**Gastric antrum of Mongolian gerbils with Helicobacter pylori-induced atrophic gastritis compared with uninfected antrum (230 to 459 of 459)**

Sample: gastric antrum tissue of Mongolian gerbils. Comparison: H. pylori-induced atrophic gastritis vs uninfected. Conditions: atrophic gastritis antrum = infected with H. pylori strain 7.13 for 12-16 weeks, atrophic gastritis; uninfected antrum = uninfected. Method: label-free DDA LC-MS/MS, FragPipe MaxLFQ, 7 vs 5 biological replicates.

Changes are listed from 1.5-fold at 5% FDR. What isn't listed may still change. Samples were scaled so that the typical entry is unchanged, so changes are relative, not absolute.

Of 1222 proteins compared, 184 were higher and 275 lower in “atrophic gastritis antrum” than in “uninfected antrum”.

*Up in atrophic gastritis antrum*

| id | protein | organism | fold |
| --- | --- | --- | --- |
| XP_021485177.1 | heterogeneous nuclear ribonucleoprotein H2 |  | 1.7x |
| NP_001101587.1 | coatomer subunit zeta-1 |  | 1.7x |
| XP_021507979.1 | FACT complex subunit SPT16 |  | 1.7x |
| XP_021482908.1 | aminoacyl tRNA synthase complex-interacting multifunctional protein 1 isoform X2 |  | 1.7x |
| XP_003497369.1 | 26S proteasome regulatory subunit 6A isoform X1 |  | 1.7x |
| XP_021492253.1 | coatomer subunit beta' |  | 1.7x |
| XP_021505279.1 | proteasome subunit alpha type-1 |  | 1.7x |
| ube2i | SUMO-conjugating enzyme UBC9 | Xenopus tropicalis | 1.7x |
| XP_005076622.1 | F-actin-capping protein subunit alpha-1 |  | 1.7x |
| XP_021506263.1 | coatomer subunit alpha isoform X1 |  | 1.7x |
| Arl8b | ADP-ribosylation factor-like protein 8B | Rattus norvegicus | 1.7x |
| NP_076467.2 | Golgi phosphoprotein 3 |  | 1.7x |
| Rab8a | Ras-related protein Rab-8A | Mus musculus | 1.7x |
| XP_021484297.1 | trifunctional purine biosynthetic protein adenosine-3 |  | 1.7x |
| XP_021512125.1 | F-actin-capping protein subunit beta |  | 1.7x |
| XP_021504878.1 | ribonucleoprotein PTB-binding 1 |  | 1.7x |
| XP_021483014.1 | very-long-chain 3-oxoacyl-CoA reductase |  | 1.7x |
| XP_021487207.1 | UDP-glucose:glycoprotein glucosyltransferase 1 |  | 1.7x |
| XP_021492393.1 | myosin-9 |  | 1.7x |
| XP_021515515.1 | transcription intermediary factor 1-beta |  | 1.7x |
| XP_021504168.1 | sodium/potassium-transporting ATPase subunit alpha-1 |  | 1.6x |
| Psmc4 | 26S proteasome regulatory subunit 6B | Mus musculus | 1.6x |
| HNRNPK | Heterogeneous nuclear ribonucleoprotein K | Pongo abelii | 1.6x |
| XP_021514799.1 | proteasome subunit alpha type-6 |  | 1.6x |
| XP_021508037.1 | splicing factor 3A subunit 1 |  | 1.6x |
| XP_021500024.1 | DNA topoisomerase 1 |  | 1.6x |
| XP_021509188.1 | secretory carrier-associated membrane protein 2 isoform X1 |  | 1.6x |
| XP_021510550.1 | bleomycin hydrolase |  | 1.6x |
| XP_021504391.1 | protein ERGIC-53 |  | 1.6x |
| NP_001039154.1 | 26S proteasome regulatory subunit 4 |  | 1.6x |
| XP_021503774.1 | glycine--tRNA ligase |  | 1.6x |
| XP_021496151.1 | acidic leucine-rich nuclear phosphoprotein 32 family member A isoform X1 |  | 1.6x |
| XP_021519770.1 | dolichyl-diphosphooligosaccharide--protein glycosyltransferase subunit 2 isoform X1 |  | 1.6x |
| XP_021508551.1 | heterogeneous nuclear ribonucleoprotein M isoform X1 |  | 1.6x |
| XP_021498096.1 | cell cycle and apoptosis regulator protein 2 isoform X1 |  | 1.6x |
| XP_021511552.1 | spliceosome RNA helicase DDX39B |  | 1.6x |
| NP_001002067.1 | splicing factor 3B subunit 6 |  | 1.6x |
| XP_006149381.1 | actin-related protein 2/3 complex subunit 3 |  | 1.6x |
| XP_021507501.1 | neutral alpha-glucosidase AB isoform X2 |  | 1.6x |
| XP_021504228.1 | alpha-enolase |  | 1.6x |
| XP_021509298.1 | CDGSH iron-sulfur domain-containing protein 2 |  | 1.6x |
| XP_021494505.1 | coatomer subunit gamma-1 |  | 1.6x |
| XP_021486809.1 | adenine phosphoribosyltransferase |  | 1.6x |
| XP_021505945.1 | dipeptidyl peptidase 3 |  | 1.6x |
| XP_021509768.1 | ribosomal L1 domain-containing protein 1 |  | 1.6x |
| XP_021505726.1 | annexin A3 |  | 1.6x |
| XP_021514199.1 | protein LYRIC isoform X2 |  | 1.6x |
| XP_021507423.1 | calnexin |  | 1.6x |
| XP_021501908.1 | transaldolase |  | 1.6x |
| Rab7a | Ras-related protein Rab-7a | Mus musculus | 1.5x |
| XP_021504290.1 | aspartate--tRNA ligase, cytoplasmic |  | 1.5x |
| XP_021492435.1 | KH domain-containing, RNA-binding, signal transduction-associated protein 1 |  | 1.5x |
| NP_001264172.1 | 40S ribosomal protein S5 isoform 1 |  | 1.5x |
| Prpf19 | Pre-mRNA-processing factor 19 | Mus musculus | 1.5x |
| NP_001193542.1 | eIF5-mimic protein 2 |  | 1.5x |
| XP_021486956.1 | insulin-degrading enzyme isoform X2 |  | 1.5x |
| XP_021499908.1 | peptidyl-prolyl cis-trans isomerase B |  | 1.5x |
| XP_021502140.1 | matrin-3 isoform X1 |  | 1.5x |
| XP_021502206.1 |  |  | 1.5x |
| XP_021490790.1 | aldose reductase |  | 1.5x |
| XP_021488533.1 | ATP-dependent RNA helicase A isoform X1 |  | 1.5x |
| XP_021491460.1 | bifunctional glutamate/proline--tRNA ligase |  | 1.5x |
| NP_001099657.2 | splicing factor 3B subunit 3 |  | 1.5x |
| XP_021490888.1 | inter-alpha-trypsin inhibitor heavy chain H1 isoform X2 |  | 1.5x |
| XP_021511542.1 | chloride intracellular channel protein 1 |  | 1.5x |
| XP_021485955.1 | WD40 repeat-containing protein SMU1, partial |  | 1.5x |
| XP_001159476.1 | 26S proteasome regulatory subunit 10B |  | 1.5x |
| Naa50 | N-alpha-acetyltransferase 50 | Mus musculus | 1.5x |
| XP_021502913.1 | acetoacetyl-CoA synthetase |  | 1.5x |
| XP_021507285.1 | profilin-1 |  | 1.5x |
| XP_021519523.1 |  |  | 1.5x |
| XP_021517612.1 | glutathione peroxidase 1 |  | 1.5x |
| XP_005076004.1 | 26S proteasome non-ATPase regulatory subunit 3 |  | 1.5x |

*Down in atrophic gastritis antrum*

| id | name | fold |
| --- | --- | --- |
| XP_021483119.1 | phosphoglucomutase-like protein 5 | 2.2x |
| XP_021484170.1 | desmoglein-2, partial | 2.2x |
| XP_021497071.1 | succinate-semialdehyde dehydrogenase, mitochondrial | 2.2x |
| XP_021508759.1 | plastin-1 | 2.2x |
| XP_021512842.1 | high mobility group nucleosome-binding domain-containing protein 3 isoform X1 | 2.2x |
| XP_021511562.1 | heat shock 70 kDa protein 1A isoform X1 | 2.1x |
| XP_021489718.1 | ras-related protein R-Ras isoform X1 | 2.1x |
| XP_021505014.1 | malate dehydrogenase, mitochondrial | 2.1x |
| XP_021505881.1 | fibulin-5 isoform X1 | 2.1x |
| XP_021510977.1 | laminin subunit alpha-2-like, partial | 2.1x |
| XP_021489798.1 | isochorismatase domain-containing protein 1 | 2.1x |
| XP_021498241.1 | echinoderm microtubule-associated protein-like 1 isoform X1 | 2.1x |
| XP_021510224.1 | laminin subunit alpha-2 | 2.1x |
| XP_021495535.1 | protein ABHD14B | 2.1x |
| XP_021497853.1 | basal cell adhesion molecule | 2.1x |
| XP_021518919.1 | zinc finger protein 22 | 2.1x |
| XP_021502204.1 | aconitate hydratase, mitochondrial | 2.1x |
| XP_021508123.1 | succinate--CoA ligase | 2.1x |
| XP_021484451.1 | cytochrome b5 | 2.1x |
| XP_021491468.1 | integrin beta-4 isoform X2 | 2.1x |
| XP_021491995.1 | junctophilin-2 | 2.1x |
| XP_021495916.1 | glutathione S-transferase omega-1 | 2.1x |
| Cycs | Cytochrome c, somatic | 2.1x |
| XP_021488478.1 | 3-hydroxyisobutyrate dehydrogenase, mitochondrial | 2.1x |
| XP_021513229.1 | myosin-11 isoform X4 | 2.1x |
| XP_021520537.1 | methyl-CpG-binding protein 2 isoform X1 | 2.1x |
| Csrp2 | Cysteine and glycine-rich protein 2 | 2.1x |
| XP_021499012.1 | fermitin family homolog 2 isoform X3 | 2.1x |
| XP_021504201.1 | neural cell adhesion molecule 1 | 2.1x |
| XP_021505542.1 | creatine kinase U-type, mitochondrial | 2.1x |
| XP_021502727.1 | S-formylglutathione hydrolase | 2.1x |
| XP_021514845.1 | ankyrin-3 isoform X1 | 2x |
| XP_021515065.1 | cell surface glycoprotein MUC18 isoform X1 | 2x |
| XP_021501466.1 | electron transfer flavoprotein subunit beta | 2x |
| XP_021489229.1 | chondroitin sulfate proteoglycan 4 | 2x |
| XP_021491446.1 | glycerol-3-phosphate dehydrogenase 1-like protein | 2x |
| XP_021508614.1 | cytochrome b-c1 complex subunit Rieske, mitochondrial | 2x |
| XP_021514955.1 | filamin-A isoform X1 | 2x |
| XP_021497124.1 | lipolysis-stimulated lipoprotein receptor isoform X1 | 2x |
| XP_021493515.1 | enoyl-CoA hydratase, mitochondrial | 2x |
| XP_021488798.1 | collagen alpha-2(VI) chain | 2x |
| XP_021499229.1 | keratin, type I cytoskeletal 18 | 2x |
| XP_021519537.1 | NAD(P) transhydrogenase, mitochondrial-like | 2x |
| XP_021513447.1 | valacyclovir hydrolase | 2x |
| XP_021513098.1 | collagen alpha-3(VI) chain isoform X2 | 2x |
| XP_021486040.1 | aldo-keto reductase family 1 member C13, partial | 2x |
| XP_021505418.1 | neuroplastin isoform X1 | 2x |
| XP_021500755.1 | normal mucosa of esophagus-specific gene 1 protein | 2x |
| XP_021481951.1 | keratin, type I cytoskeletal 19 | 2x |
| XP_021488839.1 | acyl-CoA dehydrogenase family member 10 | 2x |
| XP_021504630.1 | tight junction protein ZO-2 isoform X1 | 2x |
| XP_021494743.1 | lambda-crystallin homolog | 1.9x |
| XP_021488807.1 | collagen alpha-1(VI) chain | 1.9x |
| XP_021500452.1 | NADH dehydrogenase [ubiquinone] 1 beta subcomplex subunit 10 | 1.9x |
| XP_021494852.1 | centromere protein V | 1.9x |
| XP_021487490.1 | short-chain specific acyl-CoA dehydrogenase, mitochondrial | 1.9x |
| XP_021508562.1 | NADH dehydrogenase [ubiquinone] 1 alpha subcomplex subunit 7 isoform X2 | 1.9x |
| XP_021519664.1 | 28S ribosomal protein S36, mitochondrial | 1.9x |
| XP_021498719.1 | serum deprivation-response protein | 1.9x |
| XP_021507467.1 | prostaglandin reductase 1 | 1.9x |
| XP_021493972.1 | talin-2 isoform X2 | 1.9x |
| XP_021492353.1 | leiomodin-1 | 1.9x |
| XP_021505986.1 | dehydrogenase/reductase SDR family member 4 | 1.9x |
| XP_021508616.1 | heat shock 70 kDa protein 4L | 1.9x |
| XP_021494060.1 | EH domain-binding protein 1-like protein 1 isoform X1 | 1.9x |
| XP_021518187.1 | laminin subunit alpha-4 | 1.9x |
| XP_021509873.1 | dihydrolipoyl dehydrogenase, mitochondrial | 1.9x |
| XP_021501909.1 | CD151 antigen | 1.9x |
| NP_001102954.1 | myosin light polypeptide 6 | 1.9x |
| XP_021513693.1 | methyltransferase-like protein 7A | 1.9x |
| XP_021490308.1 | unconventional myosin-Ic isoform X3 | 1.9x |
| XP_021509354.1 | gelsolin isoform X1 | 1.8x |
| XP_021492178.1 | RNA-binding protein with multiple splicing isoform X1 | 1.8x |
| XP_021507864.1 | gamma-adducin isoform X1 | 1.8x |
| XP_021502791.1 | junctional adhesion molecule A | 1.8x |
| XP_021504614.1 | programmed cell death protein 4 | 1.8x |
| XP_021483501.1 | alpha-parvin | 1.8x |
| Rala | Ras-related protein Ral-A | 1.8x |
| XP_021492499.1 | destrin | 1.8x |
| XP_021497357.1 | actin, gamma-enteric smooth muscle | 1.8x |
| XP_021503689.1 | collagen alpha-1(III) chain | 1.8x |
| XP_021506330.1 | flavin reductase (NADPH) | 1.8x |
| XP_021515984.1 | integrin alpha-6 | 1.8x |
| XP_021501042.1 | hydroxyacyl-coenzyme A dehydrogenase, mitochondrial | 1.8x |
| XP_021515807.1 | succinyl-CoA:3-ketoacid coenzyme A transferase 1, mitochondrial, partial | 1.8x |
| XP_021509281.1 | electron transfer flavoprotein-ubiquinone oxidoreductase, mitochondrial | 1.8x |
| XP_021491656.1 | peroxisomal acyl-coenzyme A oxidase 1 isoform X2 | 1.8x |
| XP_021489913.1 | GTP:AMP phosphotransferase AK3, mitochondrial | 1.8x |
| XP_021498829.1 | protein kinase C and casein kinase substrate in neurons protein 2 isoform X4 | 1.8x |
| XP_021501204.1 | serine/threonine-protein kinase MRCK beta isoform X2 | 1.8x |
| XP_021482056.1 | vacuolar protein sorting-associated protein 13C-like, partial | 1.7x |
| XP_021504186.1 | NADH-ubiquinone oxidoreductase 75 kDa subunit, mitochondrial | 1.7x |
| XP_021513608.1 | 3-ketoacyl-CoA thiolase, mitochondrial | 1.7x |
| XP_021518940.1 | cytochrome b-c1 complex subunit 1, mitochondrial | 1.7x |
| XP_021516741.1 | cytochrome c oxidase subunit 6C-2 | 1.7x |
| XP_021483842.1 | sulfotransferase family cytosolic 1B member 1 | 1.7x |
| XP_021514313.1 | dihydrolipoyllysine-residue acetyltransferase component of pyruvate dehydrogenase complex, mitochondrial | 1.7x |
| XP_021502594.1 | spectrin beta chain, non-erythrocytic 1 isoform X2 | 1.7x |
| XP_021501164.1 | ATP synthase subunit alpha, mitochondrial | 1.7x |
| XP_021517972.1 | 26S proteasome non-ATPase regulatory subunit 10 isoform X1 | 1.7x |
| XP_021511914.1 | electron transfer flavoprotein subunit alpha, mitochondrial | 1.7x |
| XP_021505299.1 | dnaJ homolog subfamily B member 4 | 1.7x |
| XP_021514186.1 | fumarate hydratase, mitochondrial-like, partial | 1.7x |
| XP_021506088.1 | CD2-associated protein | 1.7x |
| XP_021487091.1 | tubulin polymerization-promoting protein | 1.7x |
| XP_021501898.1 | epidermal growth factor receptor kinase substrate 8-like protein 2 | 1.7x |
| XP_021498383.1 | lipoamide acyltransferase component of branched-chain alpha-keto acid dehydrogenase complex, mitochondrial | 1.7x |
| XP_021484128.1 | MICOS complex subunit Mic19 | 1.7x |
| XP_021488536.1 | laminin subunit gamma-1 | 1.7x |
| XP_021501393.1 | spectrin alpha chain, non-erythrocytic 1 isoform X4 | 1.7x |
| XP_021499362.1 | alpha-adducin isoform X1 | 1.7x |
| XP_021512905.1 | protein NipSnap homolog 2 isoform X1 | 1.7x |
| XP_021489995.1 | angiotensin-converting enzyme-like | 1.7x |
| XP_021489884.1 | monocarboxylate transporter 1 | 1.7x |
| XP_021498648.1 | vinculin isoform X1 | 1.7x |
| XP_021516548.1 | nidogen-1 | 1.7x |
| XP_021490303.1 | protein FAM162A | 1.7x |
| XP_021509839.1 | protein AHNAK2 isoform X2 | 1.7x |
| XP_021493016.1 | cytochrome b-c1 complex subunit 8 | 1.7x |
| XP_021515377.1 | beta-1-syntrophin, partial | 1.7x |
| XP_021482728.1 | pyruvate dehydrogenase E1 component subunit alpha, somatic form, mitochondrial | 1.7x |
| XP_021494445.1 | neural Wiskott-Aldrich syndrome protein | 1.7x |
| XP_021512891.1 | peptidyl-prolyl cis-trans isomerase FKBP3 | 1.6x |
| XP_021488840.1 | aldehyde dehydrogenase, mitochondrial | 1.6x |
| XP_021500807.1 | disks large homolog 1 isoform X2 | 1.6x |
| XP_021514705.1 | methylmalonyl-CoA mutase, mitochondrial | 1.6x |
| XP_021501272.1 | succinate--CoA ligase | 1.6x |
| XP_021503394.1 | integrin beta-1 | 1.6x |
| XP_021504951.1 | 3-hydroxyisobutyryl-CoA hydrolase, mitochondrial | 1.6x |
| XP_021489310.1 | protein enabled homolog isoform X1 | 1.6x |
| XP_021501345.1 | band 4.1-like protein 2 isoform X1 | 1.6x |
| XP_021482611.1 | Golgi-associated plant pathogenesis-related protein 1 | 1.6x |
| XP_021493434.1 | ATP synthase subunit beta, mitochondrial | 1.6x |
| XP_021514743.1 | utrophin-like, partial | 1.6x |
| XP_021507388.1 | NADH dehydrogenase [ubiquinone] 1 alpha subcomplex subunit 2 | 1.6x |
| XP_021491327.1 | cytochrome b-c1 complex subunit 2, mitochondrial | 1.6x |
| XP_021503007.1 | pyruvate dehydrogenase E1 component subunit beta, mitochondrial | 1.6x |
| XP_021501729.1 | coronin-1C | 1.6x |
| XP_021519240.1 | cytochrome c oxidase subunit NDUFA4 | 1.6x |
| XP_021490275.1 | NADH dehydrogenase [ubiquinone] flavoprotein 1, mitochondrial | 1.6x |
| XP_021505272.1 | NADH dehydrogenase [ubiquinone] 1 beta subcomplex subunit 8, mitochondrial | 1.6x |
| XP_021482191.1 | apoptosis-inducing factor 1, mitochondrial isoform X1 | 1.6x |
| XP_021483979.1 | utrophin-like, partial | 1.6x |
| NP_001230981.1 | guanine nucleotide-binding protein | 1.6x |
| XP_021502351.1 | elastin isoform X1 | 1.6x |
| XP_021489181.1 | alpha-actinin-1 isoform X1 | 1.6x |
| XP_011735389.1 | ras-related protein Rap-1A isoform X3 | 1.6x |
| XP_021505393.1 | ES1 protein homolog, mitochondrial | 1.6x |
| XP_021514862.1 | tetraspanin-8 isoform X1 | 1.5x |
| XP_021493576.1 | ATP synthase subunit g, mitochondrial | 1.5x |
| XP_021504158.1 | ras suppressor protein 1 | 1.5x |
| XP_021518319.1 | dystroglycan | 1.5x |
| XP_021495526.1 | aminoacylase-1 isoform X1 | 1.5x |
| XP_021497192.1 | cytochrome c oxidase subunit 4 isoform 1, mitochondrial | 1.5x |
| XP_021500105.1 | propionyl-CoA carboxylase alpha chain, mitochondrial isoform X1 | 1.5x |
| XP_021514240.1 | epiplakin | 1.5x |
| XP_021510747.1 | integrin-linked protein kinase isoform X1 | 1.5x |